## Mus musculus Ubiquilin-4 (Ubqln4) [Q99NB8]

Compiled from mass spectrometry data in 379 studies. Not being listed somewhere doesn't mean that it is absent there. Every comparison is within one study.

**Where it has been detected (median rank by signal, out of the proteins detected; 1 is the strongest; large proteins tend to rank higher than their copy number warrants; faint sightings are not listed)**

head: no. 700 of 5800 (1 study)
embryo head: no. 1100 of 7400 (1 study)
somites: no. 1100 of 7500 (1 study)
anterior presomitic mesoderm: no. 1200 of 7500 (1 study)
intestinal crypts: no. 920 of 4100 (1 study)
cortical cultures: no. 480 of 1100 (1 study)
gastruloids: no. 1100 of 5000 (1 study)
posterior presomitic mesoderm: no. 1300 of 7400 (1 study)
muscle stem cells: no. 1300 of 6900 (1 study)
neocortex: no. 1100 of 5100 (1 study)
fetal liver HSPCs: no. 990 of 3800 (1 study)
orthotopic ovarian tumor: no. 510 of 930 (1 study)
retinal progenitor cells: no. 1200 of 4700 (1 study)
MIN6 cells: no. 1600 of 8300 (1 study)
cortical GFP-negative cells: no. 990 of 3200 (1 study)
granulosa cells: no. 1000 of 3200 (1 study)
hepatoma cells: no. 1600 of 8600 (1 study)
renal proximal tubule cells: no. 800 of 2000 (1 study)
lung adenocarcinoma cells: no. 1400 of 5500 (1 study)
pancreatic cancer cells: no. 1600 of 7100 (1 study)
E0771 cells: no. 1500 of 6000 (1 study)
spermatocytes: no. 1600 of 7000 (1 study)
Renca cells: no. 630 of 920 (1 study)
mammary tumor cells: no. 1100 of 2700 (1 study)
LM3 cells: no. 1700 of 5800 (1 study)
cardiac outflow tract: no. 1800 of 6200 (1 study)
spermatogonia: no. 1900 of 7300 (1 study)
embryonic stem cells: no. 1700 of 4900 (26 studies, middle half 1400 to 2300)
Paneth cells: no. 1600 of 4600 (1 study)
cortex: no. 1900 of 6700 (1 study)
Hepa 1-6 cells: no. 1900 of 6100 (2 studies, 900 to 2900)
thymus: no. 2100 of 7800 (3 studies, 1400 to 2700)
cortical neurons (Mus musculus with West Nile virus): no. 1700 of 4800 (1 study)
neural stem cells: no. 2000 of 6000 (2 studies, 1600 to 2300)
iKras PDAC cells: no. 1800 of 5100 (1 study)
mini-oocytes: no. 2000 of 6000 (1 study)
Pfa1 cells: no. 1600 of 4100 (1 study)
astrocytes: no. 2200 of 6800 (2 studies, 2100 to 2200)
left atrium: no. 2000 of 5500 (1 study)
mast cells: no. 2200 of 6600 (1 study)
ovary: no. 2200 of 6900 (2 studies, 1700 to 2700)
KPK cells: no. 1600 of 3700 (1 study)
Neuro-2a cells: no. 2300 of 6900 (3 studies, 2200 to 2600)
neural progenitor cells: no. 1900 of 4600 (2 studies, 1300 to 2500)
Paneth cells (Mus musculus with Salmonella enterica): no. 1800 of 4600 (1 study)
neuroblastoma tumor: no. 2500 of 8200 (2 studies, 840 to 4100)
embryo: no. 2000 of 5400 (2 studies, 730 to 3300)
small cell lung cancer cells: no. 2100 of 5700 (1 study)
right atrium: no. 2100 of 5500 (1 study)
intestine: no. 2500 of 7800 (2 studies, 1900 to 3100)
left ventricle: no. 2000 of 4900 (4 studies, 1500 to 2400)
hematopoietic stem cells: no. 2000 of 5100 (2 studies, 910 to 3100)
mIMCD-3 cells: no. 2000 of 5100 (2 studies, 1500 to 2500)
cortical neurons: no. 2200 of 6000 (5 studies, 1900 to 2700)
Hoxb8 progenitor cells: no. 2000 of 4800 (1 study)
ML-1 cells: no. 2400 of 7000 (1 study)
distal colon: no. 2300 of 6000 (1 study)
embryonic fibroblasts: no. 2300 of 5900 (20 studies, middle half 2000 to 3100)
KP-1 cells: no. 1800 of 3600 (1 study)
embryonic cerebral cortex: no. 2400 of 6200 (2 studies, 2200 to 2500)
pluripotent stem cells: no. 2500 of 7000 (1 study)
proximal colon: no. 2300 of 5900 (1 study)
hepatocytes: no. 2300 of 5800 (2 studies, 710 to 3900)
kidney medullary cells: no. 2000 of 4200 (1 study)
bone marrow pro/pre-B cells: no. 2000 of 4200 (1 study)
round spermatids: no. 2400 of 6100 (2 studies, 1800 to 3100)
heart left ventricle: no. 2000 of 4200 (1 study)
tail tendon: no. 1500 of 2300 (1 study)
NIH-3T3 cells: no. 2300 of 5300 (6 studies, 800 to 2800)
stomach: no. 2800 of 8000 (2 studies, 2000 to 3600)
ileum: no. 2400 of 6100 (1 study)
heart infarct border zone: no. 1700 of 2900 (1 study)
muscle satellite cells: no. 1600 of 2700 (1 study)
hematopoietic progenitor cells: no. 2600 of 6600 (1 study)
soleus muscle: no. 1900 of 3800 (4 studies, 1100 to 3300)
femur: no. 2500 of 6200 (1 study)
right ventricle: no. 2300 of 5000 (2 studies, 2100 to 2400)
CD4+ T cells: no. 2700 of 7100 (7 studies, 2400 to 4200)
full-grown oocytes: no. 2000 of 3800 (2 studies, 1700 to 2300)
lung tumor: no. 2500 of 5500 (1 study)
skeletal muscle: no. 2000 of 3700 (7 studies, 1700 to 2400)
blood progenitor cells: no. 3000 of 8300 (1 study)
microglia: no. 2700 of 6300 (5 studies, 1800 to 3500)
activated B cells: no. 3000 of 7800 (2 studies, 2400 to 3500)
gastrocnemius muscle: no. 2200 of 4100 (3 studies, 2100 to 2200)
pancreatic islets: no. 2900 of 7200 (2 studies, 2800 to 2900)
bone marrow inflammatory monocytes: no. 2800 of 6700 (1 study)
fibroblasts: no. 2700 of 6400 (2 studies, 1400 to 4100)
diaphragm: no. 2700 of 6100 (1 study)
B16-F10 cells: no. 3000 of 7400 (1 study)
spinal cord neural stem cells: no. 2500 of 5400 (1 study)
splenic red pulp macrophages: no. 2800 of 6400 (1 study)
glomerulus: no. 3000 of 7400 (2 studies, 2700 to 3200)
MutuDC cells: no. 2800 of 6400 (1 study)
rectus femoris muscle: no. 1800 of 2700 (1 study)
dorsal root ganglion: no. 3000 of 7600 (2 studies, 2200 to 3800)
heart: no. 2400 of 4600 (19 studies, middle half 1800 to 2700)
CLU177 cells: no. 2200 of 4100 (1 study)
oocytes and preimplantation embryos: no. 1800 of 2600 (1 study)
T cells: no. 2800 of 6100 (3 studies, 2700 to 3500)
cerebellum: no. 2800 of 6000 (5 studies, 2400 to 4100)
spleen: no. 3300 of 8200 (6 studies, 2700 to 3600)
Th2 cells: no. 3000 of 7200 (2 studies, 2500 to 3600)
IMG microglial cells: no. 3200 of 7700 (2 studies, 3100 to 3300)
γδT17 cells: no. 2800 of 6100 (1 study)
RAW264.7 cells (Mus musculus with Streptococcus suis): no. 1900 of 2800 (1 study)
lung fibroblasts: no. 3100 of 7100 (1 study)
pancreatic cancer organoids: no. 2600 of 5100 (1 study)
BV-2 cells: no. 2900 of 6200 (3 studies, 870 to 3000)
oocytes: no. 2300 of 3900 (2 studies, 980 to 3700)
B cells: no. 2900 of 6000 (3 studies, 2300 to 3300)
preCFU-E bone marrow progenitors: no. 2500 of 4400 (1 study)
frontal cortex: no. 2800 of 5400 (2 studies, 1300 to 4200)
pre-B cells: no. 2100 of 3100 (1 study)
cytotoxic T cells: no. 3000 of 6600 (5 studies, 2400 to 3600)
CD8+ T cells: no. 3100 of 6600 (9 studies, middle half 2800 to 3600)
epididymal white adipose tissue: no. 3000 of 6200 (3 studies, 2900 to 4100)
pelvis: no. 2900 of 6100 (1 study)
neural retina: no. 3000 of 6200 (2 studies, 2600 to 3400)
natural killer cells: no. 2600 of 4600 (2 studies, 2300 to 2800)
spleen T cells: no. 2200 of 3300 (1 study)
RAW264.7 cells: no. 2800 of 5300 (3 studies, 2400 to 3500)
immortalized bone marrow-derived macrophages: no. 2400 of 3900 (4 studies, 1600 to 3400)
Ba/F3 cells: no. 2700 of 4900 (3 studies, 1900 to 3200)
retina: no. 2700 of 4800 (3 studies, 2600 to 3300)
intestinal organoids: no. 2600 of 4400 (2 studies, 1800 to 3400)
forearm bone: no. 3200 of 6400 (1 study)
reprogrammed hepatocytes: no. 2500 of 3800 (1 study)
lineage-negative bone marrow cells: no. 2500 of 4000 (1 study)
prefrontal cortex: no. 3200 of 6300 (2 studies, 3100 to 3300)
muscle: no. 2400 of 3500 (1 study)
nucleus accumbens: no. 3000 of 5400 (1 study)
BMA3.1A7 cells: no. 3000 of 5500 (1 study)
AML cells: no. 3000 of 5600 (1 study)
gonadal white adipocytes: no. 3600 of 7600 (1 study)
brain: no. 3200 of 6100 (23 studies, middle half 2300 to 4100)
brown adipose tissue: no. 3200 of 6000 (3 studies, 2600 to 3500)
dentate gyrus granule cell layer: no. 2500 of 3700 (1 study)
skin fibroblasts: no. 3100 of 5400 (1 study)
marginal zone B cells: no. 2900 of 4900 (1 study)
hippocampal CA pyramidal cell layer: no. 2600 of 3800 (1 study)
splenic marginal zone B cells: no. 2900 of 4900 (1 study)
pancreatic epithelial cells: no. 3100 of 5400 (1 study)
hippocampus: no. 3300 of 6000 (15 studies, middle half 2600 to 3800)
bone marrow-derived macrophages: no. 3700 of 7800 (3 studies, 3000 to 4700)
spleen B cells: no. 3100 of 5300 (1 study)
preMegE bone marrow progenitors: no. 2800 of 4200 (1 study)
macrophages: no. 3200 of 5500 (2 studies, 2800 to 3600)
olfactory bulb: no. 3100 of 5200 (2 studies, 2200 to 4100)
spinal cord stem cell cultures: no. 3100 of 4900 (1 study)
bEnd.3 cells: no. 3200 of 5300 (2 studies)
kidney: no. 3800 of 7400 (7 studies, 1300 to 5500)
hypothalamus: no. 3600 of 6700 (4 studies, 2200 to 4100)
LLC cells: no. 3200 of 5500 (1 study)
podocytes: no. 3800 of 7400 (1 study)
colon epithelial cells: no. 3700 of 6800 (3 studies, 1400 to 4800)
lung: no. 3800 of 7300 (8 studies, middle half 2900 to 4200)
liver: no. 3400 of 6000 (33 studies, middle half 2900 to 3900)
peritoneal exudate cells: no. 3100 of 4700 (1 study)
striatum: no. 3600 of 6100 (6 studies, 2300 to 5600)
cerebral cortex: no. 3800 of 6800 (7 studies, 2000 to 4700)
spinal cord: no. 3300 of 5300 (2 studies, 2000 to 4600)
testis: no. 4300 of 8500 (4 studies, 3400 to 5200)
sciatic nerve: no. 3600 of 5900 (2 studies, 2200 to 4900)
Th17 cells: no. 3200 of 4600 (2 studies, 2100 to 4200)
primary myoblasts: no. 3300 of 5000 (2 studies, 2800 to 3800)
hippocampal neurons: no. 4000 of 7300 (2 studies, 3900 to 4200)
brain endothelial cells: no. 3800 of 6400 (2 studies, 3400 to 4200)
small intestine: no. 3700 of 6000 (2 studies, 3500 to 3800)
B16 cells: no. 3600 of 5600 (1 study)
thalamus: no. 4600 of 8800 (1 study)
lymph node T cells: no. 4400 of 7000 (1 study)
J774A.1 cells: no. 4100 of 5900 (1 study)
intestinal epithelial cells: no. 4500 of 7300 (1 study)
large intestine: no. 4600 of 7300 (1 study)
peritoneal macrophages: no. 4400 of 6800 (1 study)
colon epithelium (Mus musculus with Citrobacter rodentium): no. 4300 of 6300 (1 study)
forebrain: no. 4800 of 7600 (1 study)
primary neurons: no. 5700 of 9200 (1 study)
glomeruli: no. 6000 of 9700 (1 study)

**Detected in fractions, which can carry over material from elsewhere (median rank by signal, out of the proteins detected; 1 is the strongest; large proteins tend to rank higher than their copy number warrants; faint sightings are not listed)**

iKras PDAC cells, OOPS organic phase: no. 610 of 2600 (1 study)
hippocampus, cytosol: no. 1200 of 7800 (1 study)
cerebral cortex, cytosol: no. 1300 of 8200 (1 study)
embryonic stem cells, nucleus: no. 1400 of 6700 (1 study)
stem cells, chromatin: no. 1200 of 4300 (1 study)
embryonic stem cells, chromatin: no. 2000 of 7900 (1 study)
cerebral cortex, synaptosomes: no. 2100 of 8100 (1 study)
hippocampus, synaptosomes: no. 2100 of 8100 (1 study)
bone marrow, cytoplasm: no. 2300 of 8000 (1 study)

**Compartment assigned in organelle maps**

nucleus, including nuclear pore complex: cortical neurons
nuclear pore complex/nuclear: primary neurons

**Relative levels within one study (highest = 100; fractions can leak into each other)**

skeletal muscle 100, heart 80, liver 63, small intestine 61, down to spleen 19

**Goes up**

B cells purified from lymph nodes of adult C57BL/6 mice | anti-CD40 + IL-4 (40 h) vs naive | 1.5-fold (n=3)
B cells purified from lymph nodes of adult C57BL/6 mice | anti-IgM + anti-CD40 + IL-4 (40 h) vs naive | 1.6-fold (n=3)
B cells purified from lymph nodes of adult C57BL/6 mice | anti-IgM + IL-4 (40 h) vs naive | 1.6-fold (n=3)
immortalized mouse macrophages with CRISPR MARCKS knockout | LPS (6 h) vs untreated, in MARCKS knockout cells | 3.2-fold (n=3)
immortalized mouse macrophages with CRISPR MARCKS knockout | LPS (24 h) vs untreated, in MARCKS knockout cells | 2.5-fold (n=3)
cytoplasmic fraction of livers from 3-month-old C57BL/6 mice | hepatocyte-specific Atg7 knockout vs control | 3.2-fold
cytoplasmic fraction of livers from 3-month-old C57BL/6 mice | hepatocyte Atg7 knockout with p62 S351A vs control | 1.9-fold
allograft tumors of mouse melanoma cells grown in C57BL/6 mice | Ndufs4 knockout vs non-targeting control | 1.4-fold (n=4)
mouse NIH-3T3 fibroblasts | valinomycin vs vehicle | 3.9-fold (n=3)
tibialis anterior skeletal muscle of adult mice | p300/CBP double knockout (day 5) vs wild type | 1.3-fold (n=3)

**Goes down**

primary B cells from mouse lymph nodes, activated in culture | LPS + IL-4 stimulation vs naive | 2.2-fold (n=3)
CD19+ B cells sorted from lymph nodes of adult C57BL/6 mice | LPS and IL-4 (24 h) vs naive | 1.7-fold (n=3)
B cells purified from lymph nodes of adult C57BL/6 mice | anti-CD40 (40 h) vs naive | 1.6-fold (n=3)
cytoplasmic fraction of bone marrow cells from INR leukemic mice co-cultured with bone marrow endothelial cells | Compound 27 Elovl1 inhibitor (5 days) vs vehicle | 1.5-fold (n=3)
EpCAM+ colonic epithelial cells sorted from distal colon of C57BL/6 mice | wild-type C. rodentium-attached cells (6 dpi) vs uninfected | 1.3-fold (n=3)
EpCAM+ colonic epithelial cells sorted from distal colon of C57BL/6 mice | C. rodentium-attached vs non-attached cells, wild-type infection at 6 dpi | 1.6-fold (n=3)
EpCAM+ colonic epithelial cells sorted from distal colon of C57BL/6 mice | C. rodentium-attached vs non-attached cells, CRM12 infection at 6 dpi | 1.4-fold (n=3)
mouse embryonic stem cell-derived gastruloids | 96 h vs 0 h | 1.5-fold (n=3)
neutrophils differentiated from mouse Hoxb8 cells for 4 days vs mouse Hoxb8 cell-derived progenitors, before differentiation | day 4 neutrophils vs day 0 progenitors, control cells | 6.1-fold (n=3)
kidney of C57BL/6J mice | 4 weeks vs 1 week of age | 1.6-fold (n=10)
cytoplasmic fraction of livers from 3-month-old C57BL/6 mice | p62 S351A knock-in vs p62 wild type, both with hepatocyte Atg7 knockout | 1.7-fold
cytoplasmic fraction of livers from 3-month-old C57BL/6 mice | p62 T352A knock-in vs p62 wild type, both with hepatocyte Atg7 knockout | 2.5-fold
oocytes isolated from mouse ovaries | postnatal day 5 vs day 2 | 1.7-fold (n=6)
primary hepatocytes isolated from liver of adult male C57BL/6NTac mice and 2D-cultured vs liver of adult male C57BL/6NTac mice | 24 h 2D culture of primary hepatocytes vs whole liver | 2.3-fold (n=8)

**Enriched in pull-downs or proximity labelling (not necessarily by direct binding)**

streptavidin pull-downs from mouse embryonic stem cells stably expressing BirA* fusion proteins | BirA*-LSD1 pull-down vs BirA*-NLS, before retinoic acid | 10-fold (n=4)
streptavidin pull-downs from mouse embryonic stem cells stably expressing BirA* fusion proteins | BirA*-LSD1 pull-down vs BirA*-NLS, retinoic acid for 24 h | 7.2-fold (n=4)
streptavidin pull-downs from mouse embryonic stem cells stably expressing BirA* fusion proteins | BirA*-LSD1 pull-down vs BirA*-NLS, retinoic acid for 66 h | 3.5-fold (n=4)
streptavidin pull-downs from biotin-labelled mouse IMCD3 cells | cilia-targeted BioID2 vs BioID2 alone, both wild type | quantified only in cilia-BioID2 WT (n=6, technical repeats)

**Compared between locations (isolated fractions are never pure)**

Mus musculus | isolated brain endothelial cells vs full brain tissue | 1.8-fold lower (n=4)
Mus musculus | GFP-positive interneurons vs GFP-negative cells, both from sham mice | 5.8-fold lower (n=6)
Mus musculus nuclear extract | kidney vs liver, ZT4 | 1.7-fold higher (n=3)
Mus musculus nuclear extract | kidney vs liver, ZT7 | 1.5-fold higher (n=3)
Mus musculus nuclear extract | lung vs liver, ZT7 | 1.8-fold higher (n=3)

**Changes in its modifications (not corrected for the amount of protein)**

S313 phosphorylation (Q99NB8): mouse embryonic stem cells grown in SILAC medium | cisplatin (5 µM, 4 h) vs untreated | 1.8-fold higher (n=6)
S313 phosphorylation (Q99NB8): mouse embryonic stem cells grown in SILAC medium | etoposide (0.5 µM, 4 h) vs untreated | 5-fold higher (n=2)